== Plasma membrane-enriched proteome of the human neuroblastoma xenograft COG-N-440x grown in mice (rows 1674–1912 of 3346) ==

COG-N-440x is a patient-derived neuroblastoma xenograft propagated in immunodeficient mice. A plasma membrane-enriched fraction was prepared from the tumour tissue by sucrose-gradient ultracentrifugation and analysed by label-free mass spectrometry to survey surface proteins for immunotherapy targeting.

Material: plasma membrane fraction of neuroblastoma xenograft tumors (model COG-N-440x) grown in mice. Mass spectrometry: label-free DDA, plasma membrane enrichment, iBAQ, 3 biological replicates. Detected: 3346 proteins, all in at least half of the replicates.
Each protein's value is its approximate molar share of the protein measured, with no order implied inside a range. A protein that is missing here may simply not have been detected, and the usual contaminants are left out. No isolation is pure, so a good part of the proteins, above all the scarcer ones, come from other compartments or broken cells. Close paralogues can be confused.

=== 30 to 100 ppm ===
ABCC4 [O15439]; ANTXR2 [P58335]; ASF1A [Q9Y294]; BLVRB [P30043]; C2CD5 [Q86YS7]; DDX19A [Q9NUU7]; DIAPH1 [O60610]; DNM2 [P50570]; EDC4 [Q6P2E9]; EFNB1 [P98172]; EIF3D [O15371].
EIF4E [P06730]; GOLPH3 [Q9H4A6]; LMBRD2 [Q68DH5]; LRPPRC [P42704]; LSM6 [P62312]; MICOS13 [Q5XKP0]; MINPP1 [Q9UNW1]; MTX1 [Q13505]; NCAPD2 [Q15021]; NSG2 [Q9Y328]; PDLIM4 [P50479].
PKMYT1 [Q99640]; PSMD5 [Q16401]; RAE1 [P78406]; RBM8A [Q9Y5S9]; RMDN3 [Q96TC7]; SAR1B [Q9Y6B6]; SEC62 [Q99442]; SEMA4C [Q9C0C4]; SNX3 [O60493]; SSRP1 [Q08945]; TMEM179B [Q7Z7N9].
TRAPPC5 [Q8IUR0]; VCL [P18206]; VPS26B [Q4G0F5].

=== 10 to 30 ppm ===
ABCB11 [O95342]; ACAA2 [P42765]; ACO2 [Q99798]; ADCY3 [O60266]; ADD3 [Q9UEY8]; AHNAK [Q09666]; AKAP1 [Q92667]; ALDH2 [P05091].
ALG5 [Q9Y673]; ANKMY2 [Q8IV38]; AP3M1 [Q9Y2T2]; ARL6 [Q9H0F7]; ASRGL1 [Q7L266]; ATP11A [P98196]; ATP6AP2 [O75787]; ATP6V0D2 [Q8N8Y2].
ATP6V1G2 [O95670]; ATP7A [Q04656]; BMERB1 [Q96MC5]; BPNT1 [O95861]; BZW1 [Q7L1Q6]; C1orf198 [Q9H425]; C6orf120 [Q7Z4R8]; CAPN5 [O15484].
CCAR2 [Q8N163]; CDKAL1 [Q5VV42]; CFAP20 [Q9Y6A4]; CLASP2 [O75122]; CLINT1 [Q14677]; CLMN [Q96JQ2]; CLN3 [Q13286]; CPNE7 [Q9UBL6].
CRELD1 [Q96HD1]; CTHRC1 [Q96CG8]; DCTN3 [O75935]; DHX30 [Q7L2E3]; DLGAP4 [Q9Y2H0]; DLL3 [Q9NYJ7]; DNAJC10 [Q8IXB1]; DNAJC7 [Q99615].
DNAJC8 [O75937]; DNASE1L1 [P49184]; DYSF [O75923]; ECHS1 [P30084]; EFNB2 [P52799]; EFR3A [Q14156]; EHD2 [Q9NZN4]; EIF2S2 [P20042].
EIF3H [O15372]; EIF3K [Q9UBQ5]; EIF4B [P23588]; EIF5B [O60841]; EPB41L3 [Q9Y2J2]; EPHA7 [Q15375]; ERGIC2 [Q96RQ1]; ERGIC3 [Q9Y282].
ERLEC1 [Q96DZ1]; ETF1 [P62495]; EXOSC2 [Q13868]; FAHD1 [Q6P587]; FKBP7 [Q9Y680]; FLNB [O75369]; FUNDC1 [Q8IVP5]; FXR1 [P51114].
FYCO1 [Q9BQS8]; GALNT16 [Q8N428]; GGCT [O75223]; GNPDA2 [Q8TDQ7]; GNS [P15586]; GOLGB1 [Q14789]; GOLM1 [Q8NBJ4]; GOLT1B [Q9Y3E0].
GPAT4 [Q86UL3]; GRB2 [P62993]; GRM8 [O00222]; GSPT1 [P15170]; GSTO1 [P78417]; GSTT2B/GSTT2 [P0CG30]; HDHD5 [Q9BXW7]; HK1 [P19367].
HMOX1 [P09601]; HNRNPDL [O14979]; HNRNPR [O43390]; HNRNPUL2 [Q1KMD3]; HS2ST1 [Q7LGA3]; HSD17B7 [P56937]; HSPA13 [P48723]; HSPB1 [P04792].
HYCC1 [Q9BYI3]; IFT25 [Q9Y547]; IGF2R [P11717]; INF2 [Q27J81]; INSR [P06213]; ITGA6 [P23229]; JAM2 [P57087]; KIAA1549 [Q9HCM3].
KPNA6/KPNA5 [O60684]; LCP1 [P13796]; LGALS3 [P17931]; LPCAT4 [Q643R3]; LSG1 [Q9H089]; LSM3 [P62310]; LSM8 [O95777]; LUC7L2 [Q9Y383].
MMS19 [Q96T76]; MPP3 [Q13368]; MRPL50 [Q8N5N7]; MT-ND5 [P03915]; NAT14 [Q8WUY8]; NCKAP1 [Q9Y2A7]; NDFIP1 [Q9BT67]; NDUFV3 [P56181].
NUP155 [O75694]; PDCD6 [O75340]; PFDN1 [O60925]; PIGT [Q969N2]; PITPNB [P48739]; PLEKHA6 [Q9Y2H5]; PLPP3 [O14495]; PLXNA3 [P51805].
POFUT1 [Q9H488]; POLR2I [P36954]; PPM1L [Q5SGD2]; PPP1R7 [Q15435]; PPP3CA [Q08209]; PRKRA [O75569]; PRLHR [P49683]; PRPSAP1 [Q14558].
PSMC3 [P17980]; PSMD8 [P48556]; PSME3IP1 [Q9GZU8]; PTDSS2 [Q9BVG9]; PTPA [Q15257]; PTPRA [P18433]; PTPRF [P10586]; PTPRS [Q13332].
PUDP [Q08623]; RAB27B [O00194]; RAB34 [Q9BZG1]; RABL3 [Q5HYI8]; RDX [P35241]; RECQL [P46063]; RFC2 [P35250]; RGS19 [P49795].
RHOT1 [Q8IXI2]; RIMOC1 [A6NDU8]; RNF126 [Q9BV68]; RNF7 [Q9UBF6]; RO60 [P10155]; RRM2 [P31350]; RUSF1 [Q96GQ5]; RUVBL2 [Q9Y230].
SCAMP5 [Q8TAC9]; SEL1L [Q9UBV2]; SEZ6L [Q9BYH1]; SF3A3 [Q12874]; SFT2D3 [Q587I9]; SGCE [O43556]; SH2D3C [Q8N5H7]; SLC19A1 [P41440].
SLC25A17 [O43808]; SLC35F2 [Q8IXU6]; SLC49A4 [Q96SL1]; SLC8A1 [P32418]; SLMAP [Q14BN4]; SMC3 [Q9UQE7]; SNAP29 [O95721]; SNX1 [Q13596].
SORL1 [Q92673]; SPC24 [Q8NBT2]; SPOCK1 [Q08629]; SPTBN2 [O15020]; STK39 [Q9UEW8]; STMN3 [Q9NZ72]; STUB1 [Q9UNE7]; STXBP3 [O00186].
SUMF2 [Q8NBJ7]; TBL2 [Q9Y4P3]; TENM3 [Q9P273]; TFG [Q92734]; TIMM17B [O60830]; TIMM8B [Q9Y5J9]; TMEM120B [A0PK00]; TMEM127 [O75204].
TMEM132A [Q24JP5]; TMEM259 [Q4ZIN3]; TMEM50A [O95807]; TOR1A [O14656]; TOR1AIP1 [Q5JTV8]; TRAPPC6B [Q86SZ2]; TUSC3 [Q13454]; UBE2O [Q9C0C9].
UBQLN1 [Q9UMX0]; UBTF [P17480]; UCK2 [Q9BZX2]; UQCC2 [Q9BRT2]; USO1 [O60763]; USP7 [Q93009]; VKORC1L1 [Q8N0U8]; VPS4B [O75351].
WARS1 [P23381]; YIPF3 [Q9GZM5]; ZDHHC20 [Q5W0Z9].